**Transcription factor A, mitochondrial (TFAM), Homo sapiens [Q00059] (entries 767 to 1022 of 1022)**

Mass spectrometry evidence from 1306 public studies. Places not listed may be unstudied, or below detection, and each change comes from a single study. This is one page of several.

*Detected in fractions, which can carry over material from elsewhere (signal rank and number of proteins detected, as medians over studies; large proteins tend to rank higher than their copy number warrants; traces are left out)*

- cerebral cortex, microvessels | no. 640 of 6100 (1 study)
- HEK293F cells, microsomes | no. 490 of 3500 (1 study)
- DOK cells, migrasomes | no. 400 of 2300 (1 study)
- Jurkat cells, nucleus | no. 370 of 1900 (1 study)
- BV-173 cells, cell surface | no. 420 of 2500 (1 study)
- cerebral cortex, synaptoneurosomes | no. 640 of 5400 (1 study)
- KU812 cells, RNA-binding proteome | no. 330 of 1400 (1 study)
- glioblastoma cells, mitochondria-associated membranes | no. 760 of 7500 (1 study)
- K562 cells, lysosomes | no. 560 of 3700 (1 study)
- U2OS cells, microtubule-enriched residue | no. 500 of 2800 (1 study)
- MDA-MB-231 cells, mitochondria | no. 440 of 2100 (1 study)
- BLaER1 cells, chromatin | no. 660 of 4800 (1 study)
- U2OS cells, mitochondria-enriched membranes | no. 600 of 3900 (1 study)
- U2OS cells, mitochondria | no. 460 of 2100 (1 study)
- TOM-1 cells, cell surface | no. 480 of 2300 (1 study)
- stomach, ultrafiltrate below 10 kDa | no. 420 of 1700 (1 study)
- T47D cells, mitochondria | no. 480 of 2100 (1 study)
- NCI-H358 tumoroids, extracellular matrix extract | no. 530 of 2500 (1 study)
- HEK293 cells, chromatin | no. 710 of 4500 (1 study)
- iPSC-derived cardiac fibroblast matrix, decellularized extracellular matrix | no. 800 of 5700 (1 study)
- SUP-B15 cells, cell surface | no. 510 of 2300 (1 study)
- SU-DHL-5 cells, chromatin | no. 620 of 3400 (1 study)
- REH cells, nucleus | no. 400 of 1400 (1 study)
- myeloma plasma cells, cell surface | no. 500 of 2000 (1 study)
- SEM cells, cell surface | no. 550 of 2400 (1 study)
- KE-37 cells, centrosomes | no. 620 of 3000 (1 study)
- RPE1 cells, DNA-protein cross-links | no. 560 of 2200 (1 study)
- NCCIT cells, membranes | no. 700 of 3400 (1 study)
- umbilical vein endothelial cells, mitochondria (Homo sapiens with Acinetobacter baumannii) | no. 620 of 2600 (1 study)
- apoptotic bodies, extracellular vesicles | no. 600 of 2200 (1 study)
- HEK293 cells, exported nanoparticle-condensate complexes | no. 640 of 2500 (1 study)
- H1299 cells, nuclear inclusions | no. 750 of 3300 (1 study)
- MCF-12F cells, mitochondria | no. 600 of 2100 (1 study)
- kidney organoids, cellular fraction | no. 850 of 4100 (1 study)
- Huh7 cells, nucleus | no. 900 of 4200 (1 study)
- AMO-1 cells, cell surface | no. 820 of 3300 (2 studies, 680 to 960)
- BEL-1 cells, cell surface | no. 690 of 2300 (1 study)
- U2OS cells, nucleus | no. 810 of 3100 (1 study)
- Kelly cells, plasma membrane | no. 870 of 3400 (1 study)
- 16HBE14o- cells, microvesicles | no. 940 of 3800 (1 study)
- SH-SY5Y cells, mitochondria | no. 860 of 3000 (1 study)
- RPMI 8226 cells, cell surface | no. 930 of 3400 (1 study)
- liver, low-speed pellet | no. 990 of 3600 (1 study)
- spinal cord, synaptoneurosomes | no. 1200 of 5500 (1 study)
- induced pluripotent stem cells, mitochondria-enriched membranes | no. 970 of 3300 (1 study)
- HEK293F cells, cytoplasm | no. 1300 of 5700 (1 study)
- IMR-5 cells, plasma membrane | no. 1200 of 4500 (1 study)
- HBEC34-KT cells, culture medium | no. 1300 of 5000 (1 study)
- neuroblastoma xenograft, plasma membrane | no. 1200 of 4500 (1 study)
- angular gyrus, Sarkosyl-soluble fraction | no. 1200 of 4000 (1 study)
- fibroblasts, organelles | no. 1500 of 6700 (1 study)
- fibroblasts, organelles (Homo sapiens with Murine respirovirus) | no. 1500 of 6700 (1 study)
- fibroblasts, nucleus | no. 1900 of 6600 (1 study)
- metastatic melanoma tissue, extracellular vesicles | no. 1800 of 6000 (1 study)

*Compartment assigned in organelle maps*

- mitochondrion | U2OS cells, Flp-In 293 cells, MRC-5 cells, fibroblasts, HFFF2 cells, liver, HEK293 cells, SGBS adipocytes, THP-1 cells, iNeurons, iPSC-CMs, CFBE41o- cells, A549 cells

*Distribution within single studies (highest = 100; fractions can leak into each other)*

- haematopoietic and lymphoid cancer cell lines 100, prostate cancer cell lines 93, liver cancer cell lines 73, large intestine cancer cell lines 73, down to central nervous system cancer cell lines 39
- hepatocytes 100, Kupffer cells 88, liver sinusoidal endothelial cells 19, hepatic stellate cells 11
- induced pluripotent stem cells 100, embryoid bodies 88, foreskin fibroblasts 32
- embryonic stem cells 100, embryoid bodies 93, foreskin fibroblasts 37
- embryonic stem cells 100, embryoid bodies 78, foreskin fibroblasts 32
- ACHN cells 100, Caki-1 cells 97, ECRF24 cells 88, Caki-2 cells 55, down to A-498 cells 43
- BV-173 cells cell surface 100, SUP-B15 cells cell surface 78, TOM-1 cells cell surface 75, SEM cells cell surface 61, down to KOPN-8 cells cell surface 6
- HL-60 cells 100, Kasumi-1 cells 62, SET-2 cells 50, KG-1 cells 47, down to MM6 cells 24
- KYSE-270 cells 100, SU.86.86 cells 92, TT cells 58, COR-L24 cells 41
- embryonic stem cells 100, 2102Ep cells 94, foreskin fibroblasts 10
- induced pluripotent stem cells 100, iPSC-derived endothelial cells 39, HUVEC 28
- HEK293T cells 100, CAL-33 cells 51, Jurkat cells 50, SK-N-AS cells 49
- U2OS cells 100, HEK293T cells 85, HCT116 cells 55, RPE1 cells 40
- PH5CH hepatocytes 100, HepG2 cells 97, HuH-1 cells 84, HuH-6 cells 73, down to SNU-387 cells 42
- K562 cells 100, BLM cells 75, NCI-H1975 cells 51, A431 cells 48, down to LPS141 cells 28
- MIA PaCa-2 cells 100, PANC-1 cells 53, AsPC-1 cells 30, HPAC cells 18, down to Panc 10.05 cells 11
- PH5CH cells 100, HepG2 cells 98, HuH-1 cells 85, Huh-6 cells 74, down to SNU-387 cells 42
- GIN8 cells 100, GIN28 cells 85, astrocytes 77, GIN31 cells 49
- OVSAHO cells 100, ES-2 cells 72, CaOV3 cells 57, NIH:OVCAR-3 cells 54, down to IGROV1 cells 25
- fractions of neural stem cells: nucleus 100, whole 36, cytosol 8
- fractions of MDA-MB-231 cells: motile vesicles 100, blebbisomes 58, large extracellular vesicles 21, small extracellular vesicles 3

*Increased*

- human 22Rv1 prostate cancer cells | PeS-9 (4 µM, 4 h) vs DMSO vehicle | 1.5× (n=3)
- human A375 melanoma cells | vemurafenib (24 h) vs untreated | 1.6× (n=3)
- human A549 cells | NS1 G184R vs NS1 G184 virus (dsRNA-binding mutant, F103/M106 background) | 1.5× (n=6)
- primary human brain astrocytes cultured from healthy cortical tissue | SARS-CoV-2 infection vs mock | 1.7× (n=3)
- primary human brain astrocytes cultured from healthy cortical tissue | HIV-1 and SARS-CoV-2 co-infection vs mock | 1.9× (n=3)
- sorted CD14++CD16- classical blood monocytes of adults | ARDS vs healthy control | 2.7× (n=4)
- human bone marrow-derived mesenchymal stromal cells expanded in culture | adipogenic differentiation (14 days) vs undifferentiated | 2× (n=5)
- 10-week cortical organoids differentiated from human induced pluripotent stem cells vs human induced pluripotent stem cells (UCLiOO017-A-1 line) | cortical organoids (BrainPhys medium) vs undifferentiated iPSCs | 1.7× (n=3)
- human neocortex-derived neuroepithelial stem cell cultures | 30 days of differentiation vs undifferentiated stem cells | 1.6× (n=3)
- human neocortex-derived neuroepithelial stem cell cultures | 60 days of differentiation vs undifferentiated stem cells | 1.9× (n=3)
- human neocortex-derived neuroepithelial stem cell cultures | 90 days of differentiation vs undifferentiated stem cells | 2.4× (n=3)
- human neocortex-derived neuroepithelial stem cell cultures | 120 days of differentiation vs undifferentiated stem cells | 3.1× (n=2)
- laser-microdissected epithelial cells from human fallopian tube lesions and high-grade serous carcinoma | STIL vs FOXJ1-negative epithelium | 2× (n=8)
- laser-microdissected epithelial cells from human fallopian tube lesions and high-grade serous carcinoma | invasive carcinoma vs FOXJ1-negative epithelium | 1.8× (n=6)
- human GSC456 glioblastoma stem cells | YRDC knockdown vs control knockdown, both in high threonine medium | 2× (n=4)
- acid-extracted nuclear proteins from human H9 embryonic stem cells | passage 9 of conversion vs primed hESCs | 2.2× (n=4)
- human HEK293 cells | MRPS27 knockout vs wild type | 1.6× (n=4)
- human HEK293 wild-type cells | hypoxia (1% O2, 1 week) vs normoxia (21% O2) | 2.2× (n=3)
- human HFF-1 foreskin fibroblasts | HCMV infection (72 h) vs mock, in wild-type cells | 1.9× (n=4)
- human HFF-1 foreskin fibroblasts | HCMV infection (48 h) vs mock, in ZAP knockout cells | 1.7× (n=4)
- human HMC3 microglial cells | narciclasine (24 h) vs DMSO | 2× (n=3)
- human HMC3 microglial cells | Torin2 (24 h) vs DMSO | 1.8× (n=3)
- human Huh7 hepatoma cells | MERS-CoV infection (24 h) vs mock | 1.3× (n=3)
- proliferative early-passage human IMR90 lung fibroblasts | Inflachromene (5 days) vs untreated | 1.5× (n=3)
- human induced pluripotent stem cells 201B7 vs human dermal fibroblasts HDF1388 in culture | iPSC 201B7 vs parental dermal fibroblasts | 3.8× (n=3)
- human iPSC-derived cardiomyocytes | day 60 vs day 5 of maturation, wild type | 2.7× (n=3)
- human Ff-I01 iPSCs differentiated into hepatocyte-like cells in 2D culture | day 11 of differentiation vs day 0 iPSCs | 1.7× (n=3)
- human Ff-I01 iPSCs differentiated into hepatocyte-like cells in 2D culture | day 13 of differentiation vs day 0 iPSCs | 1.5× (n=3)
- human Ff-I01 iPSCs differentiated into hepatocyte-like cells in 2D culture | day 17 of differentiation vs day 0 iPSCs | 2× (n=2)
- human Ff-I01 iPSCs differentiated into hepatocyte-like cells in 2D culture | day 21 of differentiation vs day 0 iPSCs | 1.6× (n=3)
- human LNCaP prostate cancer cells grown as 3D organoids in matrix | bicalutamide-resistant vs parental | 1.6× (n=4)
- human LNCaP prostate cancer cells vs human RWPE-1 benign prostate epithelial cells | LNCaP prostate cancer cells vs benign RWPE-1 cells, both in MEM | 2.2× (n=3)
- human LNCaP cells | compound T (48 h) vs DMSO | 1.6× (n=3)
- human MCF-7 breast cancer cells FACS-sorted from 3D spheroids | co-culture with neural progenitor cells vs spheroids alone | 2.7× (n=4)
- human MM.1S multiple myeloma cells | E14 (1 µM, 18 h) vs DMSO | 2.1× (n=4)
- pancreatic cells differentiated in vitro from human embryonic stem cell line HUES8 | day 59 duct-like organoids vs day 13 pancreatic progenitors | 1.9× (n=3)
- human PaTu-8988T pancreatic cancer cells | 5 uM brequinar (24 h) vs DMSO | 1.3× (n=3)
- human PC-3 prostate cancer cells | long-term zinc treatment vs untreated | 1.7× (n=3)
- human SH-SY5Y neuroblastoma cells | retinoic acid in 10% FBS for 6 days vs undifferentiated | 1.7× (n=3)
- patient-derived SU-DIPGXIII diffuse midline glioma cells | FB23-2 (8 µM, 24 h) vs DMSO | 2.4× (n=3)
- human SW620 colorectal cancer cells | oxaliplatin vs untreated, both with scramble siRNA | 2.1× (n=3)
- human SW620 colorectal cancer cells | oxaliplatin vs untreated, both with OGT knockdown | 2.5× (n=3)
- human SW620 colorectal adenocarcinoma cells vs human SW480 colorectal adenocarcinoma cells | SW620 vs SW480 cells | 2.1× (n=3)
- in vitro stimulated primary human T cells | chronic vs acute stimulation at day 6 | 1.6× (n=3)
- in vitro stimulated primary human T cells | chronic vs acute stimulation at day 8 | 2.2× (n=3)
- human THP-1 cells | Semliki Forest virus infection vs mock | 1.7× (n=4)
- PMA-differentiated human THP-1 macrophages | MVA infection (12 h) vs mock-infected (12 h) | 1.5× (n=2)
- PMA-differentiated human THP-1 macrophages | MVA infection with cytosine arabinoside (12 h) vs mock-infected (12 h) | 1.5× (n=2)
- human U251 glioblastoma cells under continuous temozolomide treatment | temozolomide for 6 days vs untreated | 1.5× (n=5)
- chromatin fraction of human U2OS cells | H2O2 (60 min) vs untreated | 2× (n=4)
- human U937 promonocytic cells | DON vs untreated | 1.7× (n=3)
- human U937 promonocytic cells | DON plus prostratin vs untreated | 1.9× (n=3)

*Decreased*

- human A1847 ovarian cancer cells | dBET6-resistant vs parental | 1.9× (n=4)
- human A1847 ovarian cancer cells | thalidomide-degrader-resistant vs parental | 2× (n=4)
- primary B cells isolated from human peripheral blood and cultured | EBV infection (2 days) vs uninfected | 1.5× (n=3)
- primary B cells isolated from human peripheral blood and cultured | EBV infection (4 days) vs uninfected | 2× (n=3)
- primary B cells isolated from human peripheral blood and cultured | EBV infection (7 days) vs uninfected | 2.1× (n=3)
- primary B cells isolated from human peripheral blood and cultured | EBV infection (14 days) vs uninfected | 2× (n=3)
- primary B cells isolated from human peripheral blood and cultured | EBV infection (28 days) vs uninfected | 1.9× (n=3)
- human BT-549 breast cancer cells vs human MCF-10A breast epithelial cells | BT-549 triple-negative breast cancer cells vs non-tumorigenic MCF-10A cells | 1.7× (n=9)
- human BxPC-3 pancreatic ductal adenocarcinoma cells | RS-35d (20 µM, 24 h) vs DMSO vehicle | 1.8× (n=3)
- cultured human cancer cells | IMT1 (96 h) vs untreated | 2.4× (n=5)
- engineered cardiac microtissues from human embryonic stem cell-derived cardiomyocytes and fibroblasts | hESC-macrophage engraftment vs no macrophages, day 3 | 1.7× (n=7)
- brain microvessels isolated from post-mortem human cortex | development group (neonates and infants) vs children and adults | 2× (n=10)
- cultured human cells | STM METTL3 inhibitor vs DMSO | 1.6× (n=4)
- human DU145 prostate cancer cells | GC7 vs untreated | 2.1× (n=3)
- human EW-3 Ewing sarcoma cells with doxycycline-inducible EWSR1-ERG shRNA | doxycycline-induced EWSR1-ERG knockdown vs untreated | 1.5× (n=3)
- human HCT116 colorectal cancer cells | CSC-enriched spheroids in serum-free 3D culture vs adherent parental cells in serum-containing medium | 1.5× (n=3)
- human HEK293T cells | MG132 vs DMSO in cysteine-free medium | 1.9× (n=4)
- human HEK293T cells | MLN4924 vs DMSO in cysteine-free medium | 1.9× (n=4)
- 3D spheroids of primary human hepatocytes | serum-free substitute vs fetal bovine serum at seeding, 1 week culture | 2× (n=4)
- human HT-1080 cells | PSTK knockout vs wild type | 2.6× (n=5)
- human hTERT RPE-1 retinal pigment epithelial cells | ionizing radiation-induced senescence vs proliferating cells | 1.7× (n=4)
- proliferative early-passage human IMR90 lung fibroblasts | hydrogen peroxide (2 h, lysed 24 h later) vs untreated | 2.2× (n=3)
- human hiPSC-derived Ngn2-induced neurons vs human hiPSCs | Ngn2-induced neurons (18 days) vs hiPSCs | 1.6× (n=2)
- H9 human embryonic stem cells differentiating into induced neurons by NGN2 induction | day 2 vs day 0 of neuronal differentiation | 1.4× (n=2)
- H9 human embryonic stem cells differentiating into induced neurons by NGN2 induction | day 4 vs day 0 of neuronal differentiation | 1.8× (n=2)
- H9 human embryonic stem cells differentiating into induced neurons by NGN2 induction | day 6 vs day 0 of neuronal differentiation | 2.2× (n=2)
- H9 human embryonic stem cells differentiating into induced neurons by NGN2 induction | day 10 vs day 0 of neuronal differentiation | 1.5× (n=2)
- H9 human embryonic stem cells differentiating into induced neurons by NGN2 induction | day 12 vs day 0 of neuronal differentiation | 1.6× (n=2)
- human iPSC-derived cardiomyocytes | day 60 vs day 5 of maturation, cTnC D65A mutant | 3× (n=3)
- human iPSC-derived endothelial cells vs human induced pluripotent stem cells | iPSC-derived endothelial cells (day 21) vs undifferentiated iPSCs | 2.5× (n=3)
- human iPSC-derived (KOLF2.1J) neurons differentiated for 21 days | HSV-1 (MOI 0.1, 5 days) vs mock infection | 2.8× (n=3)
- human iPSC-derived (KOLF2.1J) neurons differentiated for 21 days | HSV-1 (MOI 1, 5 days) vs mock infection | 3.8× (n=3)
- human iPSC-derived (KOLF2.1J) neurons differentiated for 21 days | HSV-1 (MOI 5, 5 days) vs mock infection | 3× (n=3)
- human jejunal enteroids derived from adult stem cells | apical-out suspension culture vs Matrigel culture, both in differentiation medium for 6 days | 2.7× (n=4)
- formalin-fixed paraffin-embedded liver tissue from patients with hepatocellular carcinoma | lymphocyte-rich hepatocellular carcinoma vs adjacent normal tissue | 1.7× (n=13)
- surgically resected lung tissue from lung adenocarcinoma patients | lung adenocarcinoma vs matched adjacent normal lung | 16× (n=22)
- human MCF10A cells | TGF-β1 (10 days) vs untreated | 1.6× (n=2)
- human MCF7 breast cancer cells | STARD7 shRNA knockdown vs control shRNA | 1.7× (n=3)
- human MCF7 breast cancer cells | long-term estrogen-deprived (LTED) vs parental, both serum-starved and unstimulated | 1.5× (n=3)
- human MCF7 breast cancer cells | long-term estrogen-deprived (LTED) cells in their own estrogen-free medium vs parental cells in normal medium | 1.7× (n=3)
- human MCF7 breast cancer cells | long-term estrogen deprivation vs parental regular medium | 1.6× (n=3)
- human MDA-MB-231 breast cancer cells | palbociclib (7 days) vs DMSO, in serum-containing medium | 1.5× (n=2)
- human MDA-MB-231 breast cancer cells | palbociclib (7 days) vs DMSO, serum-free medium for the last 24 h | 1.4× (n=3)
- human MDA-MB-231 triple-negative breast cancer cells | TR-57 (150 nM, 48 h) vs DMSO vehicle | 6.6× (n=11)
- human MDA-MB-231 breast cancer cells vs human MCF-10A breast epithelial cells | MDA-MB-231 triple-negative breast cancer cells vs non-tumorigenic MCF-10A cells | 1.7× (n=9)
- 3D neural stem cell spheroids derived from human SBAD2 iPSCs by neural induction vs human SBAD2 induced pluripotent stem cells | day 21 neural stem cells vs day 0 iPSCs | 1.9× (n=5)
- formalin-fixed paraffin-embedded pancreas tissue from people | pancreatic ductal adenocarcinoma vs normal | 2× (n=9)
- human PaTu-8902 pancreatic cancer cells | 500 nM brequinar (7 days) vs DMSO | 1.3× (n=3)
- human RPE1 cells arrested in G1 with palbociclib | palbociclib alone (enlarged) vs palbociclib plus Torin1 for 6 days | 1.7× (n=3)
- human SH-SY5Y neuroblastoma cells | differentiated vs undifferentiated, wild type | 1.5× (n=3)
- human SH-SY5Y neuroblastoma cells | FT671 vs DMSO, undifferentiated | 1.6× (n=3)
- human SH-SY5Y neuroblastoma cells | differentiation for 10 days vs undifferentiated, wild type | 1.9× (n=3)
- full-thickness skin biopsies from leg wounds of healthy older adults | 2 days after wounding vs 1 day after wounding | 1.5× (n=14)
- full-thickness skin biopsies from leg wounds of healthy older adults | 7 days after wounding vs 1 day after wounding | 1.5× (n=14)

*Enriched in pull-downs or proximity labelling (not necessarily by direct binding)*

- immunoprecipitates from human 59M ovarian cancer cells | anti-PP4C vs IgG, control shRNA | quantified only in ctrl PP4C IP (n=3)
- anti-HA pull-downs from human A549 cells expressing HA-tagged viral proteins | HA-SARS-CoV ORF9b pull-down vs control pull-down | 5.1× (n=4)
- streptavidin pull-downs from human cultured cells expressing BirA*-Flag fusions | PHB2-BirA*-Flag pull-down vs BirA*-Flag alone | 21× (n=3)
- immunoprecipitates from human embryonic stem cells | anti-RBPMS pull-down vs IgG control | quantified only in RBPMS IP (n=3)
- streptavidin pull-downs of biotinylated proteins from human Flp-In T-REx 293 cells expressing FLAG-TurboID constructs | FLAG-TurboID-UPF1 vs FLAG-TurboID alone, in SMG7 knockout cells | quantified only in UPF1 SMG7 KO (n=3)
- anti-GFP pull-downs from human HCT116 cells | UTP4-GFP pull-down vs control | 3.1× (n=3)
- streptavidin pull-downs of biotinylated proteins from mitochondria of human HEK293 Flp-In T-REx cells expressing BirA* fusions | GTPBP8-BirA* vs mitochondrial targeting sequence-BirA* control | 2.6× (n=3)
- streptavidin pull-downs of biotin-labelled proteins from human HEK293 cells expressing mitochondrial matrix-targeted APEX2 | MTS-APEX2 labelling pull-down vs negative control | 100× (n=3)
- GFP-Trap pull-downs from nuclear-enriched extracts of human HEK293 Flp-In T-REx cells | eGFP-FAN1 pull-down vs parental cells without GFP-FAN1 | 9.5× (n=4)
- acyl-biotin exchange streptavidin pull-downs from human HEK293 cells | hydroxylamine-treated (S-palmitoylated protein enrichment) vs no hydroxylamine control | quantified only in hydroxylamine (n=4)
- endogenous immunopurifications from human HEK293A cells | YAP1 antibody IP in parental cells vs YAP1 antibody IP in YAP1 knockout cells | quantified only in YAP1 IP (n=3)
- antibody-guided proximity-labeling pull-downs from human HEK293T cells | anti-SSBP1 antibody vs control IgG | 8× (n=3)
- anti-FLAG pull-downs from human HEK293T cells | NDUFAB1-FLAG pull-down vs wild-type control pull-down | 3.2× (n=3)
- streptavidin-bead pull-downs from human HEK293T cell lysate | nucleosome pull-down vs empty beads | 17× (n=3)
- streptavidin-bead pull-downs from human HEK293T cell lysate | chromatosome (unmodified H1.2) pull-down vs empty beads | 17× (n=3)
- anti-FLAG pull-downs from human HEK293T cells transfected with N-terminal Strep-Flag-tagged constructs | CEP70 CC1-2 fragment pull-down vs RAF1 control pull-down | 2.8× (n=6)
- anti-FLAG pull-downs from human HEK293T cells expressing dCas9 and a CXCR4-targeting gRNA | MCP-BEL1-VP16x2 pull-down vs unfused MCP pull-down | 2.8× (n=4)
- lysates of interferon-treated, differentiated HBV-replicating HepG2H1.3 cells, pulled down with streptavidin beads | single-stranded DNA oligomer 033 pull-down vs beads only | 6.2× (n=4)
- lysates of interferon-treated, differentiated HBV-replicating HepG2H1.3 cells, pulled down with streptavidin beads | single-stranded DNA oligomer 034 pull-down vs beads only | 2.8× (n=4)
- lysates of interferon-treated, differentiated HBV-replicating HepG2H1.3 cells, pulled down with streptavidin beads | single-stranded DNA oligomer 035 pull-down vs beads only | 2.6× (n=4)
- lysates of interferon-treated, differentiated HBV-replicating HepG2H1.3 cells, pulled down with streptavidin beads | double-stranded DNA oligomer 033 pull-down vs beads only | 170× (n=4)
- lysates of interferon-treated, differentiated HBV-replicating HepG2H1.3 cells, pulled down with streptavidin beads | double-stranded DNA oligomer 034 pull-down vs beads only | 3.7× (n=4)
- anti-GFP pull-downs from human iPSC-derived neurons | wild-type FUS-eGFP pull-down vs untargeted control pull-down | 4.2× (n=3)
- anti-GFP pull-downs from human iPSC-derived neurons | P525L FUS-eGFP pull-down vs untargeted control pull-down | 3.3× (n=3)
- anti-SOX11 or IgG co-immunoprecipitations from formaldehyde-crosslinked human JeKo-1 mantle cell lymphoma cells | SOX11 antibody pull-down vs IgG control | 5× (n=3)
- streptavidin pull-downs of biotinylated proteins from human MCF-10A breast epithelial cells stably expressing BioID fusions | NEK5-BioID pull-down vs empty-vector BioID | quantified only in NEK5-BioID (n=3)
- human Group 3 medulloblastoma cells | NDP52 IP vs control IP, both irradiated | 2.6× (n=3)
- RNA pull-downs from differentiated primary human skeletal muscle myotubes | TMEM9B-AS1 RNA pull-down vs negative control RNA pull-down | quantified only in TMEM9B-AS1 RNA (n=3)
- probe-labelled, click-enriched proteins from human PANC-1 cells overexpressing ZDHHC20 | ZDHHC20(Y181G) vs wild-type ZDHHC20, both labelled with 18-Bz probe | quantified only in Y181G mutant (n=4)
- nuclear anti-HSL immunoprecipitates from human preadipocytes vs nuclear anti-IgG immunoprecipitates from human preadipocytes | nuclear HSL immunoprecipitation vs IgG control | quantified only in HSL IP (n=3)
- anti-EdU/streptavidin pull-downs of repaired chromatin from hTert-immortalised human skin fibroblasts | UVC-irradiated EdU-labelled vs UVC-irradiated unlabelled | 2.2× (n=3)
- nucleic acid affinity pull-downs from lysates of human THP-1 cells | poly(I:C) vs poly(C) | quantified only in poly(I:C) (n=4)
- anti-GFP pull-downs from human U2OS cells | GFP-TPX2 pull-down vs GFP alone | quantified only in GFP-TPX2 (n=3)
- anti-ARID1A co-immunoprecipitations from human UROtsa urothelial cells | ARID1A antibody pull-down vs IgG control | 3.8× (n=3)
- anti-Cav-1 pull-downs from human XG-21 myeloma cells vs anti-IgG isotype control pull-downs from human XG-21 myeloma cells | Cav-1 pull-down vs IgG isotype control pull-down | quantified only in Cav-1 IP (n=5)

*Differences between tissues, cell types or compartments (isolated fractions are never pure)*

- Homo sapiens | embryonal carcinoma cells vs foreskin fibroblasts | 10× higher (n=3)
- extracellular vesicles isolated by density gradient from postmortem brain tissue of individuals with Alzheimer's disease | density fraction 7 (mitochondria-enriched EVs) vs fraction 4 (endo-lysosomal-enriched EVs) | 3.1× higher (n=8)
- extracellular vesicles isolated by density gradient from postmortem brain tissue of individuals with Alzheimer's disease | density fraction 8 vs fraction 1 | 6.2× higher (n=5)
- Homo sapiens | cancer-associated fibroblasts vs cancer cell lines | 2.5× lower (n=3)
- Homo sapiens CD4+ T cells | nucleus vs cytosol, resting cells | 7.8× higher (n=3)
- Homo sapiens cultured cells | nucleus vs cytoplasm in mock-infected cells | 8.8× higher (n=4)
- Homo sapiens | cultured fibroblasts vs cultured keratinocytes | 3.1× lower (n=5)
- Homo sapiens | embryonic stem cells vs foreskin fibroblasts | 10× higher (n=3)
- Homo sapiens | fibroblasts vs embryonic stem cells | 2.6× lower (n=3)
- Homo sapiens | fibroblasts vs iPSCs | 3× lower (n=3)
- Homo sapiens | foreskin fibroblasts vs H9 embryonic stem cells | 2.7× lower (n=3)
- Homo sapiens | foreskin fibroblasts vs HS980 embryonic stem cells | 3× lower (n=3)
- Homo sapiens foreskin fibroblasts | nuclear vs cytoplasmic fraction, mock-infected | 2.3× higher (n=3)
- Homo sapiens | immortalized HCMEC/D3 cells vs primary HBMVEC | 1.9× higher (n=3)
- Homo sapiens HEK293F cells | nuclear fraction vs cytoplasmic fraction | 4.5× higher (n=4)
- human HEK293T cells expressing cleavable epitope-tagged SEC61b | microsomes vs cell lysate | 2.2× lower (n=3)
- Homo sapiens | hepatic stellate cells vs hepatocytes | 7.9× lower (n=3)
- Homo sapiens | HUVECs vs iPSCs | 2.9× lower (n=3)
- Homo sapiens | hiPS cells vs HEK293 cells, both carrying inducible KRAB-dCas9 | 2× lower (n=3)
- extracellular vesicles from conditioned medium of human Jurkat cells | 30,000 g pellet vs 10,000 g pellet | 4× lower (n=3)
- extracellular vesicles from conditioned medium of human Jurkat cells | 100,000 g pellet vs 10,000 g pellet | 4.8× lower (n=3)
- Homo sapiens | KURAMOCHI vs OVSAHO cells | 2.9× lower (n=6)
- Homo sapiens | KURAMOCHI vs NIHOVCAR3 cells | 1.6× lower (n=6)
- Homo sapiens | KURAMOCHI vs CAOV3 cells | 1.6× lower (n=6)
- Homo sapiens | liver sinusoidal endothelial cells vs hepatocytes | 5.2× lower (n=3)
- Homo sapiens | MCF-7 vs HEK293 cells | 1.9× lower (n=3)
- extracellular vesicles from human MDA-MB-231 breast cancer cells | MoVes vs small EVs | 39× higher (n=3)
- Homo sapiens | monocytes vs CD8+ T cells | 2.5× lower (n=4)
- human neural stem cells | nucleus vs whole cell input | 2.6× higher (n=4)
- human neural stem cells | nucleus vs cytosol | 11× higher (n=4)
- Homo sapiens | hSYN1::dTomato+ neurons vs SOX2::EGFP+ progenitors at day 40 | 1.6× higher (n=3)
- human SW480 colorectal cancer cells | small extracellular vesicles vs cell lysate | quantified only in SW480 lysate (n=3)
- human SW620 colorectal cancer cells | small membrane-bound remnants vs cell lysate | 8.1× lower (n=3)

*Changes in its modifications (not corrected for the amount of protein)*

- K118 acetylation (Q00059): human JJN3 multiple myeloma cells | KANSL2 knockout vs wild type | 1.3× lower (n=4)
- K136 acetylation (Q00059): human JJN3 multiple myeloma cells | KANSL2 knockout vs wild type | 2× lower (n=4)
- S177 phosphorylation (Q00059): human pluripotent stem cells differentiating into cerebral organoids | 8 days vs 0 min of differentiation | 1.8× lower (n=4)
- S195 phosphorylation (Q00059): differentiated human SGBS adipocytes at day 12 | 2 µM rosiglitazone vs solvent control | 1.7× lower (n=4)
- S195 phosphorylation (Q00059): human SW-480 colorectal adenocarcinoma cells | LB-100 (4 µM, 12 h) vs untreated | 1.9× lower (n=4)
- T122 phosphorylation (Q00059): human PANC-1 pancreatic carcinoma cells | vvDD-IL2 vaccinia virus infection vs mock | 1.3× lower (n=4)